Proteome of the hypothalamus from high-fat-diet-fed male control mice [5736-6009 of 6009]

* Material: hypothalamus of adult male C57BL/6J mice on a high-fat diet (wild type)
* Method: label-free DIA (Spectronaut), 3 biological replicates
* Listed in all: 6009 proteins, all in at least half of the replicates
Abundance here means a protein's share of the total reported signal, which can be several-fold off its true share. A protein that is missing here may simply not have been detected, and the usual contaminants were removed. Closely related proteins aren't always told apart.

Ssr3 (Translocon-associated protein subunit gamma): 2.3 ppm; Kif1c (Kinesin-like protein KIF1C): 2.3 ppm; Tm9sf1 (Transmembrane 9 superfamily member 1): 2.3 ppm; Egln1 (Egl nine homolog 1): 2.3 ppm; Kdm2a (Lysine-specific demethylase 2A): 2.3 ppm; Amotl1 (Angiomotin-like protein 1): 2.3 ppm; Ibtk (Inhibitor of Bruton tyrosine kinase): 2.3 ppm; Obscn (Obscurin): 2.3 ppm; Itih1 (Inter-alpha-trypsin inhibitor heavy chain H1): 2.3 ppm; Gab1 (GRB2-associated-binding protein 1): 2.3 ppm.
Phf3 (PHD finger protein 3): 2.2 ppm; Msrb1 (Methionine-R-sulfoxide reductase B1): 2.2 ppm; MGI:2140466 (Uncharacterized protein C1orf50 homolog): 2.2 ppm; Nucks1 (Nuclear ubiquitous casein and cyclin-dependent kinase substrate 1): 2.2 ppm; Gbp2 (Guanylate-binding protein 2): 2.2 ppm; Ndc1 (Nucleoporin NDC1): 2.2 ppm; Kptn (KICSTOR complex protein kaptin): 2.2 ppm; Srrm1 (Serine/arginine repetitive matrix protein 1): 2.2 ppm; Strip1 (Striatin-interacting protein 1): 2.2 ppm; Col15a1 (Collagen alpha-1(XV) chain): 2.2 ppm.
Tmem51 (Transmembrane protein 51): 2.2 ppm; Herpud2 (Homocysteine-responsive endoplasmic reticulum-resident ubiquitin-like domain member 2 protein): 2.2 ppm; Cnot11 (CCR4-NOT transcription complex subunit 11): 2.2 ppm; Wsb2 (WD repeat and SOCS box-containing protein 2): 2.2 ppm; Pml (Protein PML): 2.1 ppm; Cfap418 (Cilia- and flagella-associated protein 418): 2.1 ppm; Tp53rkb (EKC/KEOPS complex subunit Tp53rkb): 2.1 ppm; Phactr3 (Phosphatase and actin regulator 3): 2.1 ppm; Zc3h7b (Zinc finger CCCH type-containing 7B): 2.1 ppm; Dido1 (Death-inducer obliterator 1): 2.1 ppm.
Paxbp1 (PAX3- and PAX7-binding protein 1): 2.1 ppm; Rsf1 (PHD-type domain-containing protein): 2.1 ppm; Txnrd3 (Thioredoxin reductase 3): 2.1 ppm; Gabra4 (Gamma-aminobutyric acid receptor subunit alpha-4): 2.1 ppm; Cyp2a12 (Cytochrome P450 2A12): 2.1 ppm; Oma1 (Metalloendopeptidase OMA1, mitochondrial): 2.1 ppm; Pex3 (Peroxisomal biogenesis factor 3): 2.1 ppm; Nexn (Isoform of Q7TPW1, Ig-like domain-containing protein): 2.1 ppm; Cdkn2d (Cyclin-dependent kinase 4 inhibitor D): 2.1 ppm; Nelfe (Negative elongation factor E): 2.1 ppm.
Pes1 (Pescadillo homolog): 2.1 ppm; Ap4b1 (AP-4 complex subunit beta-1): 2.1 ppm; Pcolce (Procollagen C-endopeptidase enhancer 1): 2 ppm; Man2a1 (Alpha-mannosidase 2): 2 ppm; Smox (Spermine oxidase): 2 ppm; Fbp1 (Fructose-1,6-bisphosphatase 1): 2 ppm; Dvl3 (Segment polarity protein dishevelled homolog DVL-3): 2 ppm; Psmb9 (Proteasome subunit beta type-9): 2 ppm; Ubr5 (E3 ubiquitin-protein ligase UBR5): 2 ppm; Dennd4c (DENN domain-containing protein 4C): 2 ppm.
Rgp1 (RAB6A-GEF complex partner protein 2): 2 ppm; Tbc1d2b (TBC1 domain family member 2B): 2 ppm; Ctsc (Dipeptidyl peptidase 1): 2 ppm; Megf9 (Multiple epidermal growth factor-like domains protein 9): 2 ppm; N4bp2l1 (NEDD4-binding protein 2-like 1): 2 ppm; Lgals8 (Galectin-8): 2 ppm; Ndst1 (Bifunctional heparan sulfate N-deacetylase/N-sulfotransferase 1): 2 ppm; Prcp (Lysosomal Pro-X carboxypeptidase): 2 ppm; Pex10 (Peroxisome biogenesis factor 10): 2 ppm; Cfp (Properdin): 2 ppm.
Ifi47 (IRG-type G domain-containing protein): 2 ppm; Pafah2 (Platelet-activating factor acetylhydrolase 2, cytoplasmic): 2 ppm; Plcd4 (1-phosphatidylinositol 4,5-bisphosphate phosphodiesterase delta-4): 2 ppm; Afm (Afamin): 2 ppm; Mthfs (5-formyltetrahydrofolate cyclo-ligase): 2 ppm; Nup188 (Nucleoporin NUP188): 2 ppm; Kif13b (Kinesin family member 13B): 2 ppm; Gpkow (G-patch domain and KOW motifs-containing protein): 1.9 ppm; Riox2 (Ribosomal oxygenase 2): 1.9 ppm; Herc2 (E3 ubiquitin-protein ligase HERC2): 1.9 ppm.
Thumpd1 (THUMP domain-containing protein 1): 1.9 ppm; Smad1 (Mothers against decapentaplegic homolog 1): 1.9 ppm; Fam83h (Protein FAM83H): 1.9 ppm; Tmod1 (Tropomodulin-1): 1.9 ppm; Top3b (DNA topoisomerase 3-beta-1): 1.9 ppm; Ints1 (Integrator complex subunit 1): 1.9 ppm; Trim26 (Tripartite motif-containing protein 26): 1.9 ppm; Pld4 (5'-3' exonuclease PLD4): 1.8 ppm; Kcmf1 (E3 ubiquitin-protein ligase KCMF1): 1.8 ppm; Abhd5 (1-acylglycerol-3-phosphate O-acyltransferase ABHD5): 1.8 ppm.
Mgat1 (Alpha-1,3-mannosyl-glycoprotein 2-beta-N-acetylglucosaminyltransferase): 1.8 ppm; Smoc1 (SPARC-related modular calcium-binding protein 1): 1.8 ppm; Igtp (Immunity-related GTPase family M protein 3): 1.8 ppm; Cavin2 (Caveolae-associated protein 2): 1.8 ppm; Szt2 (KICSTOR complex protein SZT2): 1.8 ppm; Osbpl3 (Oxysterol-binding protein-related protein 3): 1.8 ppm; Mast4 (Microtubule-associated serine/threonine-protein kinase 4): 1.7 ppm; Mlip (Muscular LMNA-interacting protein): 1.7 ppm; Antxr1 (Anthrax toxin receptor 1): 1.7 ppm; Soat1 (Sterol O-acyltransferase 1): 1.7 ppm.
Echdc2 (Enoyl-CoA hydratase domain-containing protein 2, mitochondrial): 1.7 ppm; Itpkb (Kinase): 1.7 ppm; Pex12 (Peroxisome assembly protein 12): 1.7 ppm; Txlng (Gamma-taxilin): 1.7 ppm; Ralgapa2 (Ral GTPase-activating protein subunit alpha-2): 1.7 ppm; Mcrip2 (MAPK regulated corepressor interacting protein 2): 1.7 ppm; Epm2a (Laforin): 1.7 ppm; Tbc1d1 (TBC1 domain family member 1): 1.7 ppm; Dpy19l1 (Protein C-mannosyl-transferase DPY19L1): 1.7 ppm; Pik3cd (Phosphatidylinositol 4,5-bisphosphate 3-kinase catalytic subunit delta isoform): 1.7 ppm.
Fgd3 (FYVE, RhoGEF and PH domain-containing protein 3): 1.7 ppm; Zhx3 (Zinc fingers and homeoboxes protein 3): 1.7 ppm; Parp14 (Protein mono-ADP-ribosyltransferase PARP14): 1.7 ppm; Zc3hav1 (Isoform of Q3UPF5, Zinc finger CCCH-type antiviral protein 1): 1.7 ppm; Myo1f (Unconventional myosin-If): 1.7 ppm; Slc35b1 (Solute carrier family 35 member B1): 1.7 ppm; Epha6 (Ephrin type-A receptor 6): 1.7 ppm; Dop1a (Protein DOP1A): 1.6 ppm; Ehbp1l1 (Isoform of Q99MS7, EH domain-binding protein 1-like protein 1): 1.6 ppm; Casp6 (Caspase-6): 1.6 ppm.
Fgd4 (FYVE, RhoGEF and PH domain-containing protein 4): 1.6 ppm; Nol11 (Nucleolar protein 11): 1.6 ppm; Hltf (Helicase-like transcription factor): 1.6 ppm; Snx33 (Sorting nexin-33): 1.6 ppm; Mtmr3 (Phosphatidylinositol-3,5-bisphosphate 3-phosphatase MTMR3): 1.6 ppm; Patj (InaD-like protein): 1.6 ppm; Ino80 (Chromatin-remodeling ATPase INO80): 1.6 ppm; Wdtc1 (WD and tetratricopeptide repeats protein 1): 1.6 ppm; Dock2 (Dedicator of cytokinesis protein 2): 1.6 ppm; Trmt1l (tRNA (guanine(27)-N(2))-dimethyltransferase): 1.6 ppm.
Aup1 (Lipid droplet-regulating VLDL assembly factor AUP1): 1.6 ppm; Mroh1 (Maestro heat-like repeat-containing protein family member 1): 1.5 ppm; Slc25a15 (Mitochondrial ornithine transporter 1): 1.5 ppm; Zfand2b (AN1-type zinc finger protein 2B): 1.5 ppm; Poglut3 (Protein O-glucosyltransferase 3): 1.5 ppm; Sumf1 (Formylglycine-generating enzyme): 1.5 ppm; Slc37a4 (MFS domain-containing protein): 1.5 ppm; Akap13 (A-kinase anchor protein 13): 1.5 ppm; Cacnb2 (Voltage-dependent L-type calcium channel subunit beta-2): 1.5 ppm; Pars2 (Probable proline--tRNA ligase, mitochondrial): 1.5 ppm.
Thbs1 (Thrombospondin-1): 1.5 ppm; Phyh (Phytanoyl-CoA dioxygenase, peroxisomal): 1.5 ppm; Ppara (Peroxisome proliferator-activated receptor alpha): 1.5 ppm; Rmdn2 (Regulator of microtubule dynamics protein 2): 1.5 ppm; Sfr1 (Swi5-dependent recombination DNA repair protein 1 homolog): 1.5 ppm; Cept1 (Choline/ethanolaminephosphotransferase 1): 1.5 ppm; Zfhx3 (Zinc finger homeobox protein 3): 1.5 ppm; Ubxn4 (UBX domain-containing protein 4): 1.5 ppm; Shpk (Sedoheptulokinase): 1.5 ppm; Rgl3 (Ral guanine nucleotide dissociation stimulator-like 3): 1.4 ppm.
Phip (PH-interacting protein): 1.4 ppm; Zfx (Zinc finger X-chromosomal protein): 1.4 ppm; Tut7 (Terminal uridylyltransferase 7): 1.4 ppm; Trafd1 (TRAF-type zinc finger domain-containing protein 1): 1.4 ppm; Stard5 (StAR-related lipid transfer protein 5): 1.4 ppm; Parvb (Beta-parvin): 1.4 ppm; Amy1 (Alpha-amylase 1): 1.4 ppm; Champ1 (Chromosome alignment-maintaining phosphoprotein 1): 1.4 ppm; Igfals (Insulin-like growth factor-binding protein complex acid labile subunit): 1.4 ppm; Rnf213 (E3 ubiquitin-protein ligase RNF213): 1.4 ppm.
Myo7a (Unconventional myosin-VIIa): 1.4 ppm; Fiz1 (Flt3-interacting zinc finger protein 1): 1.4 ppm; Bche (Cholinesterase): 1.4 ppm; Dhrsx (Polyprenol dehydrogenase): 1.4 ppm; Irgm2 (Immunity-related GTPase family M protein 2): 1.4 ppm; Fbln1 (Fibulin-1): 1.3 ppm; Inpp5b (Type II inositol 1,4,5-trisphosphate 5-phosphatase): 1.3 ppm; Lrrc41 (Leucine-rich repeat-containing protein 41): 1.3 ppm; Ddx21 (Nucleolar RNA helicase 2): 1.3 ppm; Smpdl3a (Cyclic GMP-AMP phosphodiesterase SMPDL3A): 1.3 ppm.
Akr1c13 (Aldo-keto reductase family 1 member C13): 1.3 ppm; Zfp91 (E3 ubiquitin-protein ligase ZFP91): 1.3 ppm; Cgnl1 (Cingulin-like protein 1): 1.3 ppm; Eif2ak2 (Interferon-induced, double-stranded RNA-activated protein kinase): 1.3 ppm; Naa16 (N-alpha-acetyltransferase 16, NatA auxiliary subunit): 1.3 ppm; Rpia (Ribose-5-phosphate isomerase): 1.3 ppm; Mtg1 (Mitochondrial ribosome-associated GTPase 1): 1.3 ppm; Nmnat1 (Nicotinamide/nicotinic acid mononucleotide adenylyltransferase 1): 1.3 ppm; Dock8 (Dedicator of cytokinesis protein 8): 1.3 ppm; Zhx2 (Zinc fingers and homeoboxes protein 2): 1.3 ppm.
Serf1/Serf2 (Small EDRK-rich factor 1): 1.2 ppm; Gtf3c3 (General transcription factor IIIC, polypeptide 3): 1.2 ppm; Unc45a (Protein unc-45 homolog A): 1.2 ppm; Eif2d (Eukaryotic translation initiation factor 2D): 1.2 ppm; Plcg2 (1-phosphatidylinositol 4,5-bisphosphate phosphodiesterase gamma-2): 1.2 ppm; Dner (Delta and Notch-like epidermal growth factor-related receptor): 1.2 ppm; Atp7b (Copper-transporting ATPase 2): 1.2 ppm; Ints4 (Integrator complex subunit 4): 1.2 ppm; Prkd1 (Serine/threonine-protein kinase D1): 1.2 ppm; Nrap (Nebulin-related-anchoring protein): 1.2 ppm.
Pde4dip (Myomegalin): 1.2 ppm; F13b (Coagulation factor XIII B chain): 1.2 ppm; Ddx56 (Probable ATP-dependent RNA helicase DDX56): 1.2 ppm; Angel2 (Protein angel homolog 2): 1.2 ppm; Glyctk (Isoform of Q8QZY2, Glycerate kinase): 1.2 ppm; Triobp (TRIO and F-actin-binding protein): 1.2 ppm; Card19 (Caspase recruitment domain-containing protein 19): 1.2 ppm; Rnf20 (E3 ubiquitin-protein ligase BRE1A): 1.1 ppm; Naglu (Alpha-N-acetylglucosaminidase): 1.1 ppm; Hspb6 (Heat shock protein beta-6): 1.1 ppm.
Gm4952 (Glycine N-acyltransferase-like protein): 1.1 ppm; Golim4 (Isoform of Q8BXA1, Golgi integral membrane protein 4): 1.1 ppm; Tmtc3 (Protein O-mannosyl-transferase TMTC3): 1.1 ppm; Ifih1 (Interferon-induced helicase C domain-containing protein 1): 1.1 ppm; Nsun6 (tRNA (cytosine(72)-C(5))-methyltransferase NSUN6): 1.1 ppm; Map2k3 (Dual specificity mitogen-activated protein kinase kinase 3): 1.1 ppm; Fmo2 (Dimethylaniline monooxygenase [N-oxide-forming] 2): 1.1 ppm; Rasgrf2 (Ras-specific guanine nucleotide-releasing factor 2): 1.1 ppm; Cdc123 (Translation initiation factor eIF2 assembly protein): 1.1 ppm; Nipbl (Nipped-B-like protein): 1.1 ppm.
Trip10 (Cdc42-interacting protein 4): 1 ppm; Ugt1a1 (UDP-glucuronosyltransferase 1A1): 1 ppm; Nrbf2 (Nuclear receptor-binding factor 2): 1 ppm; Taf5 (Isoform of Q8C092, Transcription initiation factor TFIID subunit 5): 1 ppm; Cox17 (Cytochrome c oxidase copper chaperone): 0.99 ppm; Inpp5d (Phosphatidylinositol 3,4,5-trisphosphate 5-phosphatase 1): 0.98 ppm; Toe1 (Target of EGR1 protein 1): 0.96 ppm; Ggps1 (Geranylgeranyl pyrophosphate synthase): 0.96 ppm; Iglc1 (Ig lambda-1 chain C region): 0.94 ppm; Herpud1 (Homocysteine-responsive endoplasmic reticulum-resident ubiquitin-like domain member 1 protein): 0.93 ppm.
Fam114a1 (Protein Noxp20): 0.93 ppm; Pwp2 (Periodic tryptophan protein 2 homolog): 0.9 ppm; Nckap1l (Nck-associated protein 1-like): 0.89 ppm; Slc16a7 (Monocarboxylate transporter 2): 0.89 ppm; Lig3 (DNA ligase 3): 0.88 ppm; Sh3d19 (SH3 domain-containing protein 19): 0.85 ppm; Masp2 (Mannan-binding lectin serine protease 2): 0.84 ppm; Vwf (von Willebrand factor): 0.82 ppm; Paqr9 (Membrane progesterone receptor epsilon): 0.81 ppm; C2cd2 (C2 domain-containing protein 2): 0.81 ppm.
F10 (Coagulation factor X): 0.78 ppm; Dtx3l (E3 ubiquitin-protein ligase DTX3L): 0.78 ppm; Pald1 (Paladin): 0.77 ppm; Map3k20 (Mitogen-activated protein kinase kinase kinase 20): 0.77 ppm; Mcm6 (DNA replication licensing factor MCM6): 0.77 ppm; Gas7 (Growth arrest-specific protein 7): 0.76 ppm; Ddx18 (ATP-dependent RNA helicase DDX18): 0.76 ppm; Irs1 (Insulin receptor substrate 1): 0.73 ppm; Bst2 (Bone marrow stromal antigen 2): 0.73 ppm; Larp1b (HTH La-type RNA-binding domain-containing protein): 0.72 ppm.
Deptor (DEP domain-containing mTOR-interacting protein): 0.72 ppm; Reep6 (Receptor expression-enhancing protein 6): 0.72 ppm; Slain2 (SLAIN motif-containing protein 2): 0.71 ppm; Fam107b (Protein FAM107B): 0.7 ppm; Fut9 (4-galactosyl-N-acetylglucosaminide 3-alpha-L-fucosyltransferase 9): 0.7 ppm; Bfar (Bifunctional apoptosis regulator): 0.7 ppm; Paqr7 (Membrane progestin receptor alpha): 0.7 ppm; Ppp2r1b (Serine/threonine-protein phosphatase 2A 65 kDa regulatory subunit A beta isoform): 0.69 ppm; Chdh (Choline dehydrogenase, mitochondrial): 0.69 ppm; Arap3 (Arf-GAP with Rho-GAP domain, ANK repeat and PH domain-containing protein 3): 0.68 ppm.
Hoga1 (4-hydroxy-2-oxoglutarate aldolase, mitochondrial): 0.67 ppm; Sp1 (Transcription factor Sp1): 0.66 ppm; Slc25a16 (Solute carrier family 25 member 16): 0.64 ppm; Wapl (Wings apart-like protein homolog): 0.63 ppm; Mcm7 (DNA replication licensing factor MCM7): 0.61 ppm; Dop1b (Protein DOP1B): 0.61 ppm; Usp6nl (USP6 N-terminal-like protein): 0.59 ppm; Alg13 (UDP-N-acetylglucosamine transferase subunit ALG13): 0.56 ppm; Spout1 (28S rRNA (uridine-N(3))-methyltransferase): 0.54 ppm; MGI:1924672 (Glutaredoxin-like protein C5orf63 homolog): 0.52 ppm.
Stat2 (Isoform of Q9WVL2, Signal transducer and activator of transcription): 0.52 ppm; Rbm7 (RNA-binding protein 7): 0.51 ppm; Dolpp1 (Dolichyldiphosphatase 1): 0.49 ppm; Gramd1a (Protein Aster-A): 0.48 ppm; Proc (Vitamin K-dependent protein C): 0.47 ppm; Hrc (Histidine-rich calcium-binding protein): 0.47 ppm; Nudt7 (Peroxisomal coenzyme A diphosphatase NUDT7): 0.44 ppm; Cops7b (COP9 signalosome complex subunit 7b): 0.42 ppm; Myo9b (Unconventional myosin-IXb): 0.4 ppm; Lgals9 (Galectin-9): 0.4 ppm.
St7 (Suppressor of tumorigenicity 7 protein): 0.38 ppm; Abhd2 (Monoacylglycerol lipase ABHD2): 0.38 ppm; Tmem126b (Complex I assembly factor TMEM126B, mitochondrial): 0.38 ppm; Ipo13 (Importin-13): 0.35 ppm; Scyl3 (Protein-associating with the carboxyl-terminal domain of ezrin): 0.33 ppm; Exosc1 (Exosome complex component CSL4): 0.32 ppm; Serpina10 (Protein Z-dependent protease inhibitor): 0.3 ppm; Ttn (Titin): 0.26 ppm; Ggt5 (Glutathione hydrolase 5 proenzyme): 0.26 ppm; Nmi (N-myc-interactor): 0.26 ppm.
Fggy (FGGY carbohydrate kinase domain-containing protein): 0.25 ppm; Ncor1 (Isoform of Q60974, Nuclear receptor corepressor 1): 0.22 ppm; Hgfac (Hepatocyte growth factor activator serine protease): 0.15 ppm; Usp45 (Ubiquitin carboxyl-terminal hydrolase 45): 0.13 ppm.